Small molecules in serum from children with asthma (human, negative-ion untargeted LC-MS)

Serum was collected from inner-city children with asthma in an observational study on secondhand smoke exposure, body weight and diet quality. The samples were profiled by untargeted reversed-phase liquid chromatography with quadrupole time-of-flight mass spectrometry in negative-ion mode, which favours acidic compounds such as fatty acids, organic acids, sulfated steroids and bile acids.

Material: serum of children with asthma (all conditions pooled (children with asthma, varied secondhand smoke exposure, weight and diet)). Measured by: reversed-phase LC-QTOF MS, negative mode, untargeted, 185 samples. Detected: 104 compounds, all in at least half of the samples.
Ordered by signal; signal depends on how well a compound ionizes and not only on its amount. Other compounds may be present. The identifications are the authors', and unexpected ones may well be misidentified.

• FA 18:1
• FA 18:2
• Uric acid
• FA 16:0
• DHEA sulfate
• FA 20:4
• Glycochenodeoxycholic acid
• FA 18:0
• FA 10:1;O2
• Tryptophan
• FA 16:1
• FA 22:6
• FA 18:3
• Tyrosine
• Phenylalanine
• Taurodeoxycholic acid
• Lactic acid
• Glycocholic acid
• FA 20:3
• Androsterone sulfate
• Glycodeoxycholic acid
• Deoxycholic acid
• Uridine
• 2-Hydroxybutyric acid
• Sphingosine 1-phosphate
• FA 12:1;O2
• 2-Hydroxy-3-methylbutyric acid
• FA 11:1;O2
• FA 14:0
• FA 22:4
• 4-Methyl-2-oxopentanoic acid
• FA 20:2
• FA 20:1
• Chenodeoxycholic acid
• Phenylacetylglutamine
• Glycoursodeoxycholic acid
• 3-Methyl-2-oxopentanoic acid
• Taurocholic acid
• Cholic acid
• Glutamine
• Taurine
• Hyodeoxycholic acid
• Methyl 3-hydroxybenzoate
• Hippuric acid
• 3-Hydroxybutyric acid
• Indolelactic acid
• FA 12:0
• FA 19:1
• Glycolithocholic acid
• FA 23:0
• FA 15:0
• Hydroxyphenyllactic acid
• Taurohyocholic acid
• Tauro-alpha-muricholic acid or Tauro-beta-muricholic acid
• FA 10:0;O
• FA 14:2
• FA 26:0
• FA 24:0
• Citric acid
• FA 22:1
• Histidine
• FA 14:1
• FA 22:0
• Succinic acid
• 3-Methylxanthine
• 3,4-Dihydroxybenzoic acid
• FA 24:1
• FA 17:1;O2
• Glutamic acid
• FA 14:0;O
• Taurohyodeoxycholic acid
• FA 18:4
• gamma-Glutamylleucine
• beta-Muricholic acid
• FA 16:0;O
• Retinoic acid
• FA 22:3
• Tauromuricholic acid
• Glycohyodeoxycholic acid
• FA 12:0;O
• Phenyllactic acid
• FA 12:1
• Threonine
• 3-Hydroxybenzoic acid
• alpha-Muricholic acid
• alpha-Tocopherol
• FA 8:0;O
• FA 17:0
• Glutaric acid
• 1-Methylxanthine
• Lithocholic acid
• Tauro-alpha-muricholic acid
• Serine
• FA 12:2
• Aspirin
• Pantothenic acid
• Aspartic acid
• Phenylacetic acid
• Suberic acid
• Xanthosine
• gamma-Glutamylisoleucine
• 1,3-Dimethyluric acid
• N-Acetylleucine
• N-Acetylphenylalanine

Free fatty acids, led by oleic, linoleic and palmitic acid, dominate alongside uric acid and the adrenal steroid DHEA sulfate, a pattern typical of negative-mode serum profiles. Glycine- and taurine-conjugated bile acids are well represented. Muricholic acid assignments should be read with caution, because these are mainly rodent bile acids and are hard to tell apart from human isomers.